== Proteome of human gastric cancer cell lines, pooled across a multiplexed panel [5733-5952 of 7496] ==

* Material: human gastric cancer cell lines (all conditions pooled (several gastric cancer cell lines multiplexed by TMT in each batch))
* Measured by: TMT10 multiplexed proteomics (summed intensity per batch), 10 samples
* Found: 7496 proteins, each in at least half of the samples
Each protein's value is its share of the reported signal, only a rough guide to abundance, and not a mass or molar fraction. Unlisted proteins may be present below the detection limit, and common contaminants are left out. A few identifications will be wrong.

RING-box protein 2 (RNF7) [Q9UBF6]: 2.1 ppm; B-cell lymphoma/leukemia 10 (BCL10) [O95999]: 2.1 ppm; EF-hand calcium-binding domain-containing protein 14 (EFCAB14) [O75071]: 2.1 ppm; Neurofilament light polypeptide (NEFL) [P07196]: 2.1 ppm, detected in 7 of 10; Neuropilin-1 (NRP1) [O14786]: 2.1 ppm, detected in 9 of 10; Anthrax toxin receptor 2 (ANTXR2) [P58335]: 2.1 ppm, detected in 8 of 10; E3 ubiquitin-protein ligase ZNRF2 (ZNRF2) [Q8NHG8]: 2 ppm; RAC-beta serine/threonine-protein kinase (AKT2) [P31751]: 2 ppm, detected in 9 of 10; Centrosomal protein 20 (CEP20) [Q96NB1]: 2 ppm, detected in 8 of 10; Inhibitor of growth protein 1 (ING1) [Q9UK53]: 2 ppm; NADH dehydrogenase (ubiquinone) complex I, assembly factor 6 (NDUFAF6) [Q330K2]: 2 ppm; Trafficking protein particle complex subunit 11 (TRAPPC11) [Q7Z392]: 2 ppm; Calsyntenin-1 (CLSTN1) [O94985]: 2 ppm, detected in 9 of 10; Transcription termination factor 4, mitochondrial (MTERF4) [Q7Z6M4]: 2 ppm, detected in 9 of 10; Guided entry of tail-anchored proteins factor CAMLG (CAMLG) [P49069]: 2 ppm; Prospero homeobox protein 1 (PROX1) [Q92786]: 2 ppm, detected in 6 of 10.
Phosphatase and actin regulator 2 (PHACTR2) [O75167]: 2 ppm; Ephrin-B2 (EFNB2) [P52799]: 2 ppm; Zinc finger C2HC domain-containing protein 1A (ZC2HC1A) [Q96GY0]: 2 ppm, detected in 9 of 10; Interferon-induced protein with tetratricopeptide repeats 2 (IFIT2) [P09913]: 2 ppm, detected in 7 of 10; N-alpha-acetyltransferase 30 (NAA30) [Q147X3]: 2 ppm; BTB/POZ domain-containing protein 2 (BTBD2) [Q9BX70]: 2 ppm; tRNA-dihydrouridine(20) synthase [NAD(P)+]-like (DUS2) [Q9NX74]: 2 ppm; Galactose-1-phosphate uridylyltransferase (GALT) [P07902]: 2 ppm; Sorting nexin-17 (SNX17) [Q15036]: 2 ppm; Lysyl oxidase homolog 2 (LOXL2) [Q9Y4K0]: 2 ppm, detected in 8 of 10; Serine/threonine-protein kinase 11-interacting protein (STK11IP) [Q8N1F8]: 2 ppm; Peregrin (BRPF1) [P55201]: 2 ppm; COMM domain-containing protein 7 (COMMD7) [Q86VX2]: 2 ppm, detected in 9 of 10; Myotubularin-related protein 10 (MTMR10) [Q9NXD2]: 2 ppm; Fatty-acid amide hydrolase 1 (FAAH) [O00519]: 2 ppm; Protein sprouty homolog 4 (SPRY4) [Q9C004]: 2 ppm, detected in 7 of 10.
Intermembrane lipid transfer protein VPS13D (VPS13D) [Q5THJ4]: 2 ppm; Ras-related protein Rab-20 (RAB20) [Q9NX57]: 2 ppm, detected in 9 of 10; Zinc finger and BTB domain-containing protein 21 (ZBTB21) [Q9ULJ3]: 2 ppm; Sex comb on midleg-like protein 2 (SCML2) [Q9UQR0]: 2 ppm, detected in 9 of 10; ATP-dependent RNA helicase DDX19B (DDX19B) [Q9UMR2]: 2 ppm; Arf-GAP with SH3 domain, ANK repeat and PH domain-containing protein 1 (ASAP1) [Q9ULH1]: 2 ppm, detected in 9 of 10; Protein capicua homolog (CIC) [Q96RK0]: 2 ppm; Small ribosomal subunit protein eS4, Y isoform 1 (RPS4Y1) [P22090]: 2 ppm, detected in 8 of 10; E3 SUMO-protein ligase PIAS1 (PIAS1) [O75925]: 2 ppm; Oxidized low-density lipoprotein receptor 1 (OLR1) [P78380]: 2 ppm, detected in 7 of 10; Stimulator of interferon genes protein (STING1) [Q86WV6]: 2 ppm, detected in 9 of 10; Phosphatidylinositol-3,5-bisphosphate 3-phosphatase MTMR3 (MTMR3) [Q13615]: 2 ppm, detected in 9 of 10; Elongator complex protein 4 (ELP4) [Q96EB1]: 2 ppm; Refilin-A (RFLNA) [Q6ZTI6]: 2 ppm, detected in 8 of 10; Gem-associated protein 8 (GEMIN8) [Q9NWZ8]: 2 ppm, detected in 8 of 10; Type 2 phosphatidylinositol 4,5-bisphosphate 4-phosphatase (PIP4P2) [Q8N4L2]: 2 ppm.
Breast carcinoma-amplified sequence 1 (BCAS1) [O75363]: 2 ppm, detected in 9 of 10; Sorting nexin-14 (SNX14) [Q9Y5W7]: 2 ppm; Membrane-associated tyrosine- and threonine-specific cdc2-inhibitory kinase (PKMYT1) [Q99640]: 2 ppm; StAR-related lipid transfer protein 3 (STARD3) [Q14849]: 2 ppm; PWWP domain-containing protein 2A (PWWP2A) [Q96N64]: 2 ppm; Islet cell autoantigen 1 (ICA1) [Q05084]: 2 ppm, detected in 9 of 10; Protein FAM168A (FAM168A) [Q92567]: 2 ppm; Anaphase-promoting complex subunit CDC26 (CDC26) [Q8NHZ8]: 1.9 ppm; Transmembrane protein 131 (TMEM131) [Q92545]: 1.9 ppm; Interleukin-1 receptor-associated kinase 1 (IRAK1) [P51617]: 1.9 ppm; Geranylgeranyl transferase type-1 subunit beta (PGGT1B) [P53609]: 1.9 ppm; High affinity copper uptake protein 1 (SLC31A1) [O15431]: 1.9 ppm; Putative monooxygenase p33MONOX (KIAA1191) [Q96A73]: 1.9 ppm; Rho guanine nucleotide exchange factor 5 (ARHGEF5) [Q12774]: 1.9 ppm; ATP-binding cassette sub-family C member 11 (ABCC11) [Q96J66]: 1.9 ppm, detected in 8 of 10; Transmembrane protein 164 (TMEM164) [Q5U3C3]: 1.9 ppm.
Microprocessor complex subunit DGCR8 (DGCR8) [Q8WYQ5]: 1.9 ppm; Ubiquitin/ISG15-conjugating enzyme E2 L6 (UBE2L6) [O14933]: 1.9 ppm; Beclin-1 (BECN1) [Q14457]: 1.9 ppm; Calmegin (CLGN) [O14967]: 1.9 ppm, detected in 6 of 10; E3 ubiquitin-protein transferase MAEA (MAEA) [Q7L5Y9]: 1.9 ppm, detected in 9 of 10; 1-phosphatidylinositol 4,5-bisphosphate phosphodiesterase beta-4 (PLCB4) [Q15147]: 1.9 ppm, detected in 9 of 10; Cell cycle control protein 50B (TMEM30B) [Q3MIR4]: 1.9 ppm, detected in 8 of 10; Probable helicase with zinc finger domain (HELZ) [P42694]: 1.9 ppm; Pancreatic progenitor cell differentiation and proliferation factor (PPDPF) [Q9H3Y8]: 1.9 ppm; Kinesin-like protein KIF3A (KIF3A) [Q9Y496]: 1.9 ppm; Pleckstrin homology-like domain family B member 1 (PHLDB1) [Q86UU1]: 1.9 ppm, detected in 9 of 10; Centrosomal protein 43 (CEP43) [O95684]: 1.9 ppm, detected in 9 of 10; Haloacid dehalogenase-like hydrolase domain-containing protein 2 (HDHD2) [Q9H0R4]: 1.9 ppm, detected in 8 of 10; UPF0489 protein C5orf22 (C5orf22) [Q49AR2]: 1.9 ppm; Probable RNA polymerase II nuclear localization protein SLC7A6OS (SLC7A6OS) [Q96CW6]: 1.9 ppm; Protein CREG1 (CREG1) [O75629]: 1.9 ppm, detected in 9 of 10.
Cancer/testis antigen family 45 member A10 (CT45A10/CT45A2/CT45A9/…) [P0DMU9]: 1.9 ppm, detected in 8 of 10; Protein cereblon (CRBN) [Q96SW2]: 1.9 ppm; RanBP-type and C3HC4-type zinc finger-containing protein 1 (RBCK1) [Q9BYM8]: 1.9 ppm, detected in 9 of 10; Short coiled-coil protein (SCOC) [Q9UIL1]: 1.9 ppm, detected in 8 of 10; Mitochondrial outer membrane protein SLC25A46 (SLC25A46) [Q96AG3]: 1.9 ppm; Guanidinoacetate N-methyltransferase (GAMT) [Q14353]: 1.9 ppm, detected in 8 of 10; Anoctamin-9 (ANO9) [A1A5B4]: 1.9 ppm, detected in 9 of 10; Myeloid differentiation primary response protein MyD88 (MYD88) [Q99836]: 1.9 ppm, detected in 9 of 10; NADH-ubiquinone oxidoreductase chain 4 (MT-ND4) [P03905]: 1.9 ppm, detected in 9 of 10; Beta-1,3-galactosyltransferase 5 (B3GALT5) [Q9Y2C3]: 1.9 ppm; Sushi domain-containing protein 2 (SUSD2) [Q9UGT4]: 1.9 ppm, detected in 9 of 10; Mitogen-activated protein kinase 8 (MAPK8) [P45983]: 1.9 ppm; DENN domain-containing protein 10 (DENND10/DENND10P1) [Q8TCE6]: 1.9 ppm; RING finger and SPRY domain-containing protein 1 (RSPRY1) [Q96DX4]: 1.9 ppm; Transcriptional enhancer factor TEF-1 (TEAD1) [P28347]: 1.9 ppm; BTB/POZ domain-containing protein KCTD12 (KCTD12) [Q96CX2]: 1.9 ppm, detected in 8 of 10.
Broad substrate specificity ATP-binding cassette transporter ABCG2 (ABCG2) [Q9UNQ0]: 1.9 ppm, detected in 8 of 10; Methionine synthase (MTR) [Q99707]: 1.9 ppm; Mitochondrial transcription rescue factor 1 (MTRES1) [Q9P0P8]: 1.9 ppm, detected in 9 of 10; Testis-specific Y-encoded-like protein 5 (TSPYL5) [Q86VY4]: 1.9 ppm; Transcription termination factor 1 (TTF1) [Q15361]: 1.9 ppm; Hyccin (HYCC1) [Q9BYI3]: 1.9 ppm; Zinc finger protein 292 (ZNF292) [O60281]: 1.9 ppm; Rab proteins geranylgeranyltransferase component A 1 (CHM) [P24386]: 1.9 ppm; Phosphatidate cytidylyltransferase 1 (CDS1) [Q92903]: 1.9 ppm; Syntaxin-binding protein 6 (STXBP6) [Q8NFX7]: 1.9 ppm, detected in 9 of 10; Neugrin (NGRN) [Q9NPE2]: 1.9 ppm; Protein canopy homolog 4 (CNPY4) [Q8N129]: 1.9 ppm; tRNA-splicing endonuclease subunit Sen54 (TSEN54) [Q7Z6J9]: 1.9 ppm; Zinc finger transcription factor Trps1 (TRPS1) [Q9UHF7]: 1.9 ppm, detected in 9 of 10; Protein phosphatase 1L (PPM1L) [Q5SGD2]: 1.9 ppm; Shiftless antiviral inhibitor of ribosomal frameshifting protein (SHFL) [Q9NUL5]: 1.9 ppm.
Mitogen-activated protein kinase kinase kinase kinase 5 (MAP4K5) [Q9Y4K4]: 1.9 ppm; BRCA1-A complex subunit Abraxas 1 (ABRAXAS1) [Q6UWZ7]: 1.9 ppm; 2'-5'-oligoadenylate synthase 2 (OAS2) [P29728]: 1.9 ppm, detected in 8 of 10; 2'-5'-oligoadenylate synthase-like protein (OASL) [Q15646]: 1.9 ppm, detected in 8 of 10; SLIT-ROBO Rho GTPase-activating protein 2 (SRGAP2) [O75044]: 1.9 ppm; Ribonucleoside-diphosphate reductase subunit M2 B (RRM2B) [Q7LG56]: 1.9 ppm, detected in 7 of 10; Forkhead box protein J3 (FOXJ3) [Q9UPW0]: 1.8 ppm, detected in 9 of 10; Oxysterol-binding protein-related protein 1 (OSBPL1A) [Q9BXW6]: 1.8 ppm, detected in 8 of 10; Rho GTPase-activating protein 4 (ARHGAP4) [P98171]: 1.8 ppm, detected in 9 of 10; Magnesium transporter NIPA2 (NIPA2) [Q8N8Q9]: 1.8 ppm, detected in 8 of 10; Ubiquitin-conjugating enzyme E2 R2 (UBE2R2) [Q712K3]: 1.8 ppm; ORM1-like protein 3 (ORMDL3) [Q8N138]: 1.8 ppm; Zinc finger protein 330 (ZNF330) [Q9Y3S2]: 1.8 ppm; Acylphosphatase-2 (ACYP2) [P14621]: 1.8 ppm, detected in 9 of 10; WASH complex subunit 2C (WASHC2C) [Q9Y4E1]: 1.8 ppm; Pannexin-1 (PANX1) [Q96RD7]: 1.8 ppm, detected in 9 of 10.
[F-actin]-monooxygenase MICAL3 (MICAL3) [Q7RTP6]: 1.8 ppm; Transcription factor AP-2-alpha (TFAP2A) [P05549]: 1.8 ppm, detected in 9 of 10; Protein FAM76A (FAM76A) [Q8TAV0]: 1.8 ppm; DnaJ homolog subfamily B member 14 (DNAJB14) [Q8TBM8]: 1.8 ppm; Phosphatidylinositol 3-kinase regulatory subunit beta (PIK3R2) [O00459]: 1.8 ppm; Ras GTPase-activating protein 1 (RASA1) [P20936]: 1.8 ppm; Biotin--protein ligase (HLCS) [P50747]: 1.8 ppm; Guanine nucleotide-binding protein subunit alpha-12 (GNA12) [Q03113]: 1.8 ppm; RNA-binding protein with multiple splicing (RBPMS) [Q93062]: 1.8 ppm; Ubiquitin carboxyl-terminal hydrolase 13 (USP13) [Q92995]: 1.8 ppm; Phosphatidylinositol-3,5-bisphosphate 3-phosphatase MTMR2 (MTMR2) [Q13614]: 1.8 ppm, detected in 9 of 10; ETS-related transcription factor Elf-3 (ELF3) [P78545]: 1.8 ppm; Kelch-like protein 7 (KLHL7) [Q8IXQ5]: 1.8 ppm, detected in 9 of 10; Inhibitor of Bruton tyrosine kinase (IBTK) [Q9P2D0]: 1.8 ppm; Mapk-regulated corepressor-interacting protein 1 (MCRIP1) [C9JLW8]: 1.8 ppm, detected in 8 of 10; Chloride intracellular channel protein 6 (CLIC6) [Q96NY7]: 1.8 ppm, detected in 9 of 10.
Methylmalonic aciduria type A protein, mitochondrial (MMAA) [Q8IVH4]: 1.8 ppm; S-phase kinase-associated protein 2 (SKP2) [Q13309]: 1.8 ppm, detected in 9 of 10; Vacuolar ATPase assembly protein VMA12 (VMA12) [Q8N511]: 1.8 ppm; Apoptosis-stimulating of p53 protein 2 (TP53BP2) [Q13625]: 1.8 ppm; TBC1 domain family member 2A (TBC1D2) [Q9BYX2]: 1.8 ppm; V-type immunoglobulin domain-containing suppressor of T-cell activation (VSIR) [Q9H7M9]: 1.8 ppm, detected in 6 of 10; TGF-beta receptor type-1 (TGFBR1) [P36897]: 1.8 ppm, detected in 9 of 10; CMP-sialic acid transporter (SLC35A1) [P78382]: 1.8 ppm, detected in 6 of 10; Cytohesin-2 (CYTH2) [Q99418]: 1.8 ppm; Seizure 6-like protein 2 (SEZ6L2) [Q6UXD5]: 1.8 ppm; Amphiregulin (AREG) [P15514]: 1.8 ppm, detected in 9 of 10; NADP-dependent malic enzyme, mitochondrial (ME3) [Q16798]: 1.8 ppm; Proton-coupled zinc antiporter SLC30A5 (SLC30A5) [Q8TAD4]: 1.8 ppm; Myosin regulatory light polypeptide 9 (MYL9) [P24844]: 1.8 ppm, detected in 9 of 10; TRAF-type zinc finger domain-containing protein 1 (TRAFD1) [O14545]: 1.8 ppm; Transmembrane anterior posterior transformation protein 1 homolog (TAPT1) [Q6NXT6]: 1.8 ppm.
DNA ligase 4 (LIG4) [P49917]: 1.8 ppm; Mitochondrial adenyl nucleotide antiporter SLC25A25 (SLC25A25) [Q6KCM7]: 1.8 ppm, detected in 8 of 10; Serine protease 23 (PRSS23) [O95084]: 1.8 ppm; Protein phosphatase 1F (PPM1F) [P49593]: 1.8 ppm, detected in 7 of 10; Immunoglobulin superfamily member 3 (IGSF3) [O75054]: 1.7 ppm, detected in 8 of 10; ADP-ribosylation factor-like protein 15 (ARL15) [Q9NXU5]: 1.7 ppm; Vam6/Vps39-like protein (VPS39) [Q96JC1]: 1.7 ppm; Starch-binding domain-containing protein 1 (STBD1) [O95210]: 1.7 ppm, detected in 8 of 10; U8 snoRNA-decapping enzyme (NUDT16) [Q96DE0]: 1.7 ppm; FERM domain-containing protein 8 (FRMD8) [Q9BZ67]: 1.7 ppm, detected in 9 of 10; Solute carrier family 53 member 1 (XPR1) [Q9UBH6]: 1.7 ppm, detected in 9 of 10; Peroxisomal carnitine O-octanoyltransferase (CROT) [Q9UKG9]: 1.7 ppm; Nuclear receptor-binding factor 2 (NRBF2) [Q96F24]: 1.7 ppm, detected in 9 of 10; Ectonucleoside triphosphate diphosphohydrolase 4 (ENTPD4) [Q9Y227]: 1.7 ppm, detected in 6 of 10; Induced myeloid leukemia cell differentiation protein Mcl-1 (MCL1) [Q07820]: 1.7 ppm; Histone-lysine N-methyltransferase KMT5B (KMT5B) [Q4FZB7]: 1.7 ppm.
Dual specificity tyrosine-phosphorylation-regulated kinase 1A (DYRK1A/DYRK1B) [Q13627]: 1.7 ppm; TBC1 domain family member 22A (TBC1D22A) [Q8WUA7]: 1.7 ppm; Centrosomal protein of 41 kDa (CEP41) [Q9BYV8]: 1.7 ppm; C-type mannose receptor 2 (MRC2) [Q9UBG0]: 1.7 ppm, detected in 8 of 10; Cdc42 effector protein 5 (CDC42EP5) [Q6NZY7]: 1.7 ppm; BLOC-1-related complex subunit 6 (BORCS6) [Q96GS4]: 1.7 ppm; NEDD4-like E3 ubiquitin-protein ligase WWP2 (WWP2) [O00308]: 1.7 ppm, detected in 9 of 10; ATP-binding cassette sub-family C member 2 (ABCC2) [Q92887]: 1.7 ppm; Solute carrier family 25 member 35 (SLC25A35) [Q3KQZ1]: 1.7 ppm, detected in 8 of 10; Protein FRA10AC1 (FRA10AC1) [Q70Z53]: 1.7 ppm, detected in 9 of 10; F-box/LRR-repeat protein 6 (FBXL6) [Q8N531]: 1.7 ppm, detected in 8 of 10; Guanylate-binding protein 2 (GBP2) [P32456]: 1.7 ppm, detected in 8 of 10; Protein Daple (CCDC88C) [Q9P219]: 1.7 ppm, detected in 6 of 10; UPF0711 protein C18orf21 (C18orf21) [Q32NC0]: 1.7 ppm; eIF-2-alpha kinase GCN2 (EIF2AK4) [Q9P2K8]: 1.7 ppm; Uncharacterized protein C1orf50 (C1orf50) [Q9BV19]: 1.7 ppm.
Capping protein-inhibiting regulator of actin dynamics (CRACD) [Q6ZU35]: 1.7 ppm, detected in 8 of 10; Protein MIS12 homolog (MIS12) [Q9H081]: 1.7 ppm, detected in 6 of 10; Glycerol kinase 3 (GK3/GK) [Q14409]: 1.7 ppm, detected in 9 of 10; BLOC-1-related complex subunit 7 (BORCS7) [Q96B45]: 1.7 ppm, detected in 9 of 10; Nischarin (NISCH) [Q9Y2I1]: 1.7 ppm, detected in 9 of 10; Collagen alpha-2(I) chain (COL1A2) [P08123]: 1.7 ppm; Protein-associating with the carboxyl-terminal domain of ezrin (SCYL3) [Q8IZE3]: 1.7 ppm; Nucleoside diphosphate kinase 6 (NME6) [O75414]: 1.7 ppm; Pleckstrin homology domain-containing family A member 1 (PLEKHA1) [Q9HB21]: 1.7 ppm, detected in 8 of 10; Interleukin-6 receptor subunit beta (IL6ST) [P40189]: 1.7 ppm; Exostosin-2 (EXT2) [Q93063]: 1.7 ppm; Nucleic acid dioxygenase ALKBH1 (ALKBH1) [Q13686]: 1.7 ppm, detected in 9 of 10; RNA-binding protein 45 (RBM45) [Q8IUH3]: 1.7 ppm; Zinc transporter ZIP10 (SLC39A10) [Q9ULF5]: 1.7 ppm, detected in 9 of 10; Zinc finger protein 22 (ZNF22) [P17026]: 1.7 ppm, detected in 9 of 10; Tetraspanin-15 (TSPAN15) [O95858]: 1.7 ppm.
Distal membrane-arm assembly complex protein 1 (DMAC1) [Q96GE9]: 1.6 ppm; Translocating chain-associated membrane protein 2 (TRAM2) [Q15035]: 1.6 ppm, detected in 9 of 10; Homogentisate 1,2-dioxygenase (HGD) [Q93099]: 1.6 ppm, detected in 9 of 10; Maestro heat-like repeat-containing protein family member 1 (MROH1) [Q8NDA8]: 1.6 ppm; Calcium uniporter regulatory subunit MCUb, mitochondrial (MCUB) [Q9NWR8]: 1.6 ppm, detected in 8 of 10; Insulin-like growth factor-binding protein 4 (IGFBP4) [P22692]: 1.6 ppm, detected in 9 of 10; Sentrin-specific protease 1 (SENP1) [Q9P0U3]: 1.6 ppm, detected in 8 of 10; Transmembrane protein 135 (TMEM135) [Q86UB9]: 1.6 ppm, detected in 8 of 10; Tyrosyl-DNA phosphodiesterase 1 (TDP1) [Q9NUW8]: 1.6 ppm; Natural resistance-associated macrophage protein 2 (SLC11A2) [P49281]: 1.6 ppm; Nostrin (NOSTRIN) [Q8IVI9]: 1.6 ppm, detected in 8 of 10; Ran-binding protein 6 (RANBP6) [O60518]: 1.6 ppm.